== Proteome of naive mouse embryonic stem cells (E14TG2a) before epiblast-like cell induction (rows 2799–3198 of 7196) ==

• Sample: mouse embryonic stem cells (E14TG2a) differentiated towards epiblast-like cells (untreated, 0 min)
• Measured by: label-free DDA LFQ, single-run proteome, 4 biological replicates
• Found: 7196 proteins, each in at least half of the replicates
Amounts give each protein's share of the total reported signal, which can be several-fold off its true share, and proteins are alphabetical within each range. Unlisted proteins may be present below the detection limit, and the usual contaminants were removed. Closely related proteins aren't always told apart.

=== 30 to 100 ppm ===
gene	protein name
Abcb11	Bile salt export pump
Abcf3	ATP-binding cassette sub-family F member 3
Abhd10	Palmitoyl-protein thioesterase ABHD10, mitochondrial
Adat2	tRNA-specific adenosine deaminase 2
Adissp	Adipose-secreted signaling protein
Ado	2-aminoethanethiol dioxygenase
Aen	Apoptosis-enhancing nuclease
Alad	Delta-aminolevulinic acid dehydratase
Aldh5a1	Succinate-semialdehyde dehydrogenase, mitochondrial
Aldoc	Fructose-bisphosphate aldolase C
Anapc4	Anaphase-promoting complex subunit 4
Ank3	Ankyrin-3
Ap2s1	AP-2 complex subunit sigma
Apobec2	C->U-editing enzyme APOBEC-2
Arfgap1	ADP-ribosylation factor GTPase-activating protein 1
Arhgef7	Rho guanine nucleotide exchange factor 7
Asf1a	Histone chaperone ASF1A
Atf7ip	Activating transcription factor 7-interacting protein 1
Atxn2	Ataxin-2
Aurkc	Aurora kinase C
Baiap2	BAR/IMD domain-containing adapter protein 2
Brca1	Breast cancer type 1 susceptibility protein homolog
Brcc3	Lys-63-specific deubiquitinase BRCC36
Brox	BRO1 domain-containing protein BROX
Brwd1	Bromodomain and WD repeat-containing protein 1
Bud23	18S rRNA (guanine-N(7))-methyltransferase
Camsap3	Calmodulin-regulated spectrin-associated protein 3
Cc2d1b	Coiled-coil and C2 domain-containing protein 1B
Ccnl1	Cyclin-L1
Ccnt2	
Ccz1	Vacuolar fusion protein CCZ1 homolog
Cdc123	Translation initiation factor eIF2 assembly protein
Cdc42bpg	Serine/threonine-protein kinase MRCK gamma
Chek2	Serine/threonine-protein kinase Chk2
Chlsn	Cholesin
Chtf18	Chromosome transmission fidelity protein 18 homolog
Ciao2b	Cytosolic iron-sulfur assembly component 2B
Cks2	Cyclin-dependent kinases regulatory subunit 2
Clptm1	Putative lipid scramblase CLPTM1
Cog7	Conserved oligomeric Golgi complex subunit 7
Col18a1	Collagen alpha-1(XVIII) chain
Comt	Catechol O-methyltransferase
Comtd1	Catechol O-methyltransferase domain-containing protein 1
Cops7b	COP9 signalosome complex subunit 7b
Cpox	Oxygen-dependent coproporphyrinogen-III oxidase, mitochondrial
Creld2	Protein disulfide isomerase Creld2
Crot	Peroxisomal carnitine O-octanoyltransferase
Ctbp1	C-terminal-binding protein 1
Ctsl	Procathepsin L
Cuta	Protein CutA
Cwf19l1	CWF19-like protein 1
Dab2ip	Disabled homolog 2-interacting protein
Dctn4	Dynactin subunit 4
Denr	Density-regulated protein
Dhcr24	Delta(24)-sterol reductase
Dhx33	ATP-dependent RNA helicase DHX33
Dis3l2	DIS3-like exonuclease 2
Dnajc3	DnaJ homolog subfamily C member 3
Dsg2	Desmoglein-2
Ect2	Protein ECT2
Ehmt1	Histone-lysine N-methyltransferase EHMT1
Elp4	Elongator complex protein 4
Emsy	BRCA2-interacting transcriptional repressor EMSY
Epn2	Epsin-2
Ercc3	General transcription and DNA repair factor IIH helicase/translocase subunit XPB
Exoc3	Exocyst complex component 3
Fads1	Acyl-CoA (8-3)-desaturase
Fam162a	Protein FAM162A
Far1	Fatty acyl-CoA reductase 1
Fbp2	Fructose-1,6-bisphosphatase isozyme 2
Fdft1	Squalene synthase
Fis1	Mitochondrial fission 1 protein
Fkbp1a	Peptidyl-prolyl cis-trans isomerase FKBP1A
Fkbp6	Inactive peptidyl-prolyl cis-trans isomerase FKBP6
Flii	Protein flightless-1 homolog
Fnbp4	Formin-binding protein 4
Gaa	Lysosomal alpha-glucosidase
Gcc2	GRIP and coiled-coil domain-containing protein 2
Gm6871	Predicted gene 6871
Gmip	GEM-interacting protein
Golga5	Golgin subfamily A member 5
Gtf3c2	General transcription factor 3C polypeptide 2
Gtf3c5	General transcription factor 3C polypeptide 5
H1f10	H1 histone family, member X
Haus3	HAUS augmin-like complex subunit 3
Hccs	Holocytochrome c-type synthase
Hdhd5	Haloacid dehalogenase-like hydrolase domain-containing 5
Heatr5b	HEAT repeat-containing protein 5B
Hira	Protein HIRA
Hook2	Protein Hook homolog 2
Hrob	Homologous recombination OB-fold protein
Ints11	Integrator complex subunit 11
Ints14	Integrator complex subunit 14
Ints5	Integrator complex subunit 5
Ints8	Integrator complex subunit 8
Iqgap2	Ras GTPase-activating-like protein IQGAP2
Isoc1	Isochorismatase domain-containing protein 1
Isy1	Pre-mRNA-splicing factor ISY1 homolog
Jmjd1c	Probable JmjC domain-containing histone demethylation protein 2C
Jmjd6	Bifunctional arginine demethylase and lysyl-hydroxylase JMJD6
Kmt2a	Histone-lysine N-methyltransferase 2A
Lage3	EKC/KEOPS complex subunit Lage3
Lancl2	LanC-like protein 2
Llph	Protein LLP homolog
Lrrc57	Leucine-rich repeat-containing protein 57
Lsm7	U6 snRNA-associated Sm-like protein LSm7
Lzic	Protein LZIC
Map2k2	Dual specificity mitogen-activated protein kinase kinase 2
Map2k4	Dual specificity mitogen-activated protein kinase kinase 4
Mcam	Cell surface glycoprotein MUC18
Med23	Mediator of RNA polymerase II transcription subunit 23
Mepce	7SK snRNA methylphosphate capping enzyme
Mettl3	N(6)-adenosine-methyltransferase catalytic subunit METTL3
Mkrn1	E3 ubiquitin-protein ligase makorin-1
Morf4l2	Mortality factor 4-like protein 2
Mpp1	55 kDa erythrocyte membrane protein
Mrfap1	MORF4 family-associated protein 1
Mrpl10	Large ribosomal subunit protein uL10m
Mrpl11	Large ribosomal subunit protein uL11m
Mrpl38	Large ribosomal subunit protein mL38
Mrpl4	Large ribosomal subunit protein uL4m
Mrpl41	Large ribosomal subunit protein mL41
Mrpl49	Large ribosomal subunit protein mL49
Mrpl50	Large ribosomal subunit protein mL50
Mrps10	Small ribosomal subunit protein uS10m
Mrps17	Small ribosomal subunit protein uS17m
Mrps18b	Small ribosomal subunit protein mS40
Mrps6	Small ribosomal subunit protein bS6m
Msi1	RNA-binding protein Musashi homolog 1
Mtmr12	Myotubularin-related protein 12
Mtmr7	Phosphatidylinositol-3-phosphate phosphatase MTMR7
Myo9b	Unconventional myosin-IXb
N4bp1	NEDD4-binding protein 1
Ncoa3	Nuclear receptor coactivator 3
Nde1	Nuclear distribution protein nudE homolog 1
Ndufb11	NADH dehydrogenase [ubiquinone] 1 beta subcomplex subunit 11, mitochondrial
Ndufb3	NADH dehydrogenase [ubiquinone] 1 beta subcomplex subunit 3
Ndufs5	NADH dehydrogenase [ubiquinone] iron-sulfur protein 5
Nectin2	Nectin-2
Nfx1	Transcriptional repressor NF-X1
Nfyc	Nuclear transcription factor Y subunit gamma
Nhlrc2	NHL repeat-containing protein 2
Nme4	Nucleoside diphosphate kinase, mitochondrial
Nop10	H/ACA ribonucleoprotein complex subunit 3
Nudt2	Bis(5'-nucleosyl)-tetraphosphatase [asymmetrical]
Ogfr	Opioid growth factor receptor
Osbp	Oxysterol-binding protein 1
Osbpl11	Oxysterol-binding protein-related protein 11
Osbpl9	Oxysterol-binding protein-related protein 9
Otud6b	Deubiquitinase OTUD6B
Pafah1b2	Platelet-activating factor acetylhydrolase IB subunit alpha2
Paip1	Polyadenylate-binding protein-interacting protein 1
Pakap	PALM2-AKAP2 fusion protein
Pan2	PAN2-PAN3 deadenylation complex catalytic subunit Pan2
Paxbp1	PAX3- and PAX7-binding protein 1
Pcf11	Pre-mRNA cleavage complex 2 protein Pcf11
Pcyox1	Prenylcysteine oxidase 1
Pcyt1a	Choline-phosphate cytidylyltransferase A
Pdk3	[Pyruvate dehydrogenase (acetyl-transferring)] kinase isozyme 3, mitochondrial
Pdpk1	3-phosphoinositide-dependent protein kinase 1
Pef1	Peflin
Pex19	Peroxisomal biogenesis factor 19
Pex5	Peroxisomal targeting signal 1 receptor
Pgpep1	Pyroglutamyl-peptidase 1
Phax	Phosphorylated adapter RNA export protein
Phf8	Histone lysine demethylase PHF8
Pi4ka	Phosphatidylinositol 4-kinase alpha
Pkn1	Serine/threonine-protein kinase N1
Plekha2	Pleckstrin homology domain-containing family A member 2
Polr2i	DNA-directed RNA polymerase II subunit RPB9
Ppfia1	Ppfia1 protein
Ppm1a	Protein phosphatase 1A
Ppp1r11	E3 ubiquitin-protein ligase PPP1R11
Ppp2r5c	Serine/threonine-protein phosphatase 2A 56 kDa regulatory subunit gamma isoform
Ppp6r1	Serine/threonine-protein phosphatase 6 regulatory subunit 1
Pqbp1	Polyglutamine-binding protein 1
Prkcg	Protein kinase C gamma type
Psmg2	Proteasome assembly chaperone 2
Ptpn1	Tyrosine-protein phosphatase non-receptor type 1
Ptpn11	Tyrosine-protein phosphatase non-receptor type 11
Pum2	Pumilio homolog 2
Pycr1	Pyrroline-5-carboxylate reductase 1, mitochondrial
Pycr3	Pyrroline-5-carboxylate reductase 3
Q3U6N9	UPF0488 protein C8orf33 homolog
Q5EBG8	Uncharacterized protein C1orf50 homolog
Q9D937	Uncharacterized protein C11orf98 homolog
Rab11fip5	Rab11 family-interacting protein 5
Rbm7	RNA-binding protein 7
Reep5	Receptor expression-enhancing protein 5
Reps1	RalBP1-associated Eps domain-containing protein 1
Rhot2	Mitochondrial Rho GTPase 2
Riok1	Serine/threonine-protein kinase RIO1
Rnf181	E3 ubiquitin-protein ligase RNF181
Rngtt	mRNA-capping enzyme
Rpf1	Ribosome production factor 1
Rpp25	Ribonuclease P protein subunit p25
Rpusd2	Pseudouridylate synthase RPUSD2
Rtn1	Reticulon-1
Sall1	Sal-like protein 1
Scd2	Stearoyl-CoA desaturase 2
Sec11a	Signal peptidase complex catalytic subunit SEC11A
Sec62	Translocation protein SEC62
Sepsecs	O-phosphoseryl-tRNA(Sec) selenium transferase
Setd3	Actin-histidine N-methyltransferase
Sh3glb1	Endophilin-B1
Shc1	SHC-transforming protein 1
Slfn9	Schlafen family member 9
Slx9	Ribosome biogenesis protein SLX9 homolog
Smad2	Mothers against decapentaplegic homolog 2
Smarcd2	SWI/SNF-related matrix-associated actin-dependent regulator of chromatin subfamily D member 2
Smc6	Structural maintenance of chromosomes protein 6
Smg7	Nonsense-mediated mRNA decay factor SMG7
Sord	Sorbitol dehydrogenase
Sorl1	Sortilin-related receptor
Spc25	Kinetochore protein Spc25
Srfbp1	Serum response factor-binding protein 1
Stn1	CST complex subunit STN1
Strn	Striatin
Stx4	Syntaxin-4
Stx5	Syntaxin-5
Sugp1	SURP and G-patch domain-containing protein 1
Sumo3	Small ubiquitin-related modifier
Sun2	SUN domain-containing protein 2
Syce1	Synaptonemal complex central element protein 1
Syk	Tyrosine-protein kinase SYK
Tarbp2	RISC-loading complex subunit TARBP2
Tbcc	Tubulin-specific chaperone C
Tead1	Transcriptional enhancer factor TEF-1
Thoc7	THO complex subunit 7 homolog
Tle3	Transducin-like enhancer protein 3
Tox4	TOX high mobility group box family member 4
Tpp1	Tripeptidyl-peptidase 1
Trappc12	Trafficking protein particle complex subunit 12
Trappc13	Trafficking protein particle complex subunit 13
Triml2	Tripartite motif family-like 2
Ttc39b	Tetratricopeptide repeat protein 39B
Ttc5	Tetratricopeptide repeat protein 5
Tubgcp2	Gamma-tubulin complex component 2
Txn2	Thioredoxin, mitochondrial
Ube2r2	Ubiquitin-conjugating enzyme E2 R2
Unc119b	Protein unc-119 homolog B
Uri1	Unconventional prefoldin RPB5 interactor
Usp34	Ubiquitin carboxyl-terminal hydrolase 34
Utp25	U3 small nucleolar RNA-associated protein 25 homolog
Vps50	Syndetin
Vps53	Vacuolar protein sorting-associated protein 53 homolog
Wasf2	Actin-binding protein WASF2
Wdr4	tRNA (guanine-N(7)-)-methyltransferase non-catalytic subunit WDR4
Wdr70	WD repeat-containing protein 70
Ythdf1	YTH domain-containing family protein 1
Zbtb10	Zinc finger and BTB domain containing 10
Zdbf2	DBF4-type zinc finger-containing protein 2 homolog
Zmpste24	CAAX prenyl protease 1 homolog
Znf428	Zinc finger protein 428
Znf568	Zinc finger protein 568
Znhit6	Box C/D snoRNA protein 1
Zscan10	Zinc finger and SCAN domain-containing protein 10

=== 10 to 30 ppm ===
gene	name
Acadl	Long-chain specific acyl-CoA dehydrogenase, mitochondrial
Adgre5	Adhesion G protein-coupled receptor E5
Akr1b10	aldose reductase
Akt2	RAC-beta serine/threonine-protein kinase
Ankle2	Ankyrin repeat and LEM domain-containing protein 2
Apip	Methylthioribulose-1-phosphate dehydratase
Appl1	DCC-interacting protein 13-alpha
Arf5	ADP-ribosylation factor 5
Armc1	Armadillo repeat-containing protein 1
Atp5mk	ATP synthase F(0) complex subunit k, mitochondrial
Atp6ap1	V-type proton ATPase subunit S1
Atp6v0a1	V-type proton ATPase 116 kDa subunit a 1
Babam2	BRISC and BRCA1-A complex member 2
Bard1	BRCA1-associated RING domain protein 1
Ccdc86	Coiled-coil domain-containing protein 86
Cdc27	Cell division cycle protein 27 homolog
Cdc42bpb	Serine/threonine-protein kinase MRCK beta
Cdca2	Cell division cycle-associated protein 2
Chd1l	Chromodomain-helicase-DNA-binding protein 1-like
Chd2	Chromodomain-helicase-DNA-binding protein 2
Cirbp	Cold-inducible RNA-binding protein
Cnot8	CCR4-NOT transcription complex subunit 8
Cog3	Conserved oligomeric Golgi complex subunit 3
Commd3	COMM domain-containing protein 3
Coq6	Ubiquinone biosynthesis monooxygenase COQ6, mitochondrial
Crabp1	Cellular retinoic acid-binding protein 1
Crtap	Cartilage-associated protein
Ctps2	CTP synthase 2
Cyp20a1	Cytochrome P450 20A1
Dad1	Dolichyl-diphosphooligosaccharide--protein glycosyltransferase subunit DAD1
Dctn3	Dynactin subunit 3
Dgcr8	Microprocessor complex subunit DGCR8
Dhcr7	7-dehydrocholesterol reductase
Diaph3	Protein diaphanous homolog 3
Dock7	Dedicator of cytokinesis protein 7
Eci2	Enoyl-CoA delta isomerase 2
Eps8	Epidermal growth factor receptor kinase substrate 8
Exosc1	Exosome complex component CSL4
Fbxo42	F-box only protein 42
Fcf1	rRNA-processing protein FCF1 homolog
Fntb	Protein farnesyltransferase subunit beta
Fpgs	Folylpolyglutamate synthase, mitochondrial
Gale	UDP-glucose 4-epimerase
Glrx5	Glutaredoxin-related protein 5, mitochondrial
Golga2	Golgin subfamily A member 2
Gpd1l	Glycerol-3-phosphate dehydrogenase 1-like protein
Gpx7	Glutathione peroxidase 7
Guf1	Translation factor Guf1, mitochondrial
Gusb	Beta-glucuronidase
Hagh	Hydroxyacylglutathione hydrolase, mitochondrial
Haus7	HAUS augmin-like complex subunit 7
Hmgn1	Non-histone chromosomal protein HMG-14
Hp1bp3	Heterochromatin protein 1-binding protein 3
Igfbp2	Insulin-like growth factor-binding protein 2
Ilk	Scaffold protein ILK
Ilkap	Integrin-linked kinase-associated serine/threonine phosphatase 2C
Inppl1	Phosphatidylinositol 3,4,5-trisphosphate 5-phosphatase 2
Kat2b	Histone acetyltransferase KAT2B
Kdm5c	Lysine-specific demethylase 5C
Kgd4	Alpha-ketoglutarate dehydrogenase component 4
Kmt2b	Histone-lysine N-methyltransferase 2B
Kmt2d	Histone-lysine N-methyltransferase 2D
Lamtor1	Ragulator complex protein LAMTOR1
Lgmn	Legumain
Llgl1	Lethal(2) giant larvae protein homolog 1
Lrba	Lipopolysaccharide-responsive and beige-like anchor protein
Lsm14b	Protein LSM14 homolog B
Luzp1	Leucine zipper protein 1
Maz	Myc-associated zinc finger protein
Med25	Mediator of RNA polymerase II transcription subunit 25
Mob4	MOB-like protein phocein
Mrpl16	Large ribosomal subunit protein uL16m
Mrpl23	Large ribosomal subunit protein uL23m
Mrpl28	Large ribosomal subunit protein bL28m
Mrpl43	Large ribosomal subunit protein mL43
Mrpl45	Large ribosomal subunit protein mL45
Mrpl47	Large ribosomal subunit protein uL29m
Mrps15	Small ribosomal subunit protein uS15m
Mrps25	Small ribosomal subunit protein mS25
Msh3	DNA mismatch repair protein
Nceh1	Neutral cholesterol ester hydrolase 1
Ncstn	Nicastrin
Nfs1	Cysteine desulfurase
Nrbp1	Nuclear receptor-binding protein
Nsrp1	Nuclear speckle splicing regulatory protein 1
Nt5c3b	7-methylguanosine phosphate-specific 5'-nucleotidase
Nudt9	ADP-ribose pyrophosphatase, mitochondrial
Nuf2	Kinetochore protein Nuf2
Paox	Peroxisomal N(1)-acetyl-spermine/spermidine oxidase
Patl1	Protein PAT1 homolog 1
Pcyt2	Ethanolamine-phosphate cytidylyltransferase
Pdk1	[Pyruvate dehydrogenase (acetyl-transferring)] kinase isozyme 1, mitochondrial
Pelo	Protein pelota homolog
Pex14	Peroxisomal membrane protein PEX14
Pgghg	Protein-glucosylgalactosylhydroxylysine glucosidase
Pknox1	Homeobox protein PKNOX1
Plcb4	Phosphoinositide phospholipase C
Pmm2	Phosphomannomutase 2
Pnpla6	Patatin-like phospholipase domain-containing protein 6
Ppp1r9b	Neurabin-2
Ppt1	Palmitoyl-protein thioesterase 1
Prcp	Lysosomal Pro-X carboxypeptidase
Prkaa1	5'-AMP-activated protein kinase catalytic subunit alpha-1
Purb	Transcriptional regulator protein Pur-beta
Rab11fip1	Rab11 family-interacting protein 1
Rbm5	RNA-binding protein 5
Rftn1	Raftlin
Rheb	GTP-binding protein Rheb
Rida	2-iminobutanoate/2-iminopropanoate deaminase
Rock2	Rho-associated protein kinase 2
Rpp38	Ribonuclease P protein subunit p38
Rrp8	Ribosomal RNA-processing protein 8
Rybp	RING1 and YY1-binding protein
Sap130	Histone deacetylase complex subunit SAP130
Sco1	Protein SCO1 homolog, mitochondrial
Sel1l	Protein sel-1 homolog 1
Serf2/Serf1	Small EDRK-rich factor 2
Sgk3	Serine/threonine-protein kinase Sgk3
Sinhcaf	SIN3-HDAC complex-associated factor
Slmap	Sarcolemmal membrane-associated protein
Smap	Small acidic protein
Smap1	Stromal membrane-associated protein 1
Smpd2	Sphingomyelin phosphodiesterase 2
Snx27	Sorting nexin-27
Srsf4	Serine/arginine-rich splicing factor 4
Stxbp3	Syntaxin-binding protein 3
Tbc1d10b	TBC1 domain family member 10B
Tbce	Tubulin-specific chaperone E
Tefm	Transcription elongation factor, mitochondrial
Terf2ip	Telomeric repeat-binding factor 2-interacting protein 1
Tmem11	Transmembrane protein 11, mitochondrial
Tpmt	Thiopurine S-methyltransferase
Trmt5	tRNA (guanine(37)-N(1))-methyltransferase
Uba5	Ubiquitin-like modifier-activating enzyme 5
Vps52	Vacuolar protein sorting-associated protein 52 homolog
Wdr48	WD repeat-containing protein 48
Wdr6	tRNA (34-2'-O)-methyltransferase regulator WDR6
Wdr62	WD repeat-containing protein 62
Zc3h13	Zinc finger CCCH domain-containing protein 13
Zfp217	Zinc finger protein 217
Zmat2	Zinc finger matrin-type protein 2
Znf512	Zinc finger protein 512
Znf771	Zinc finger protein 771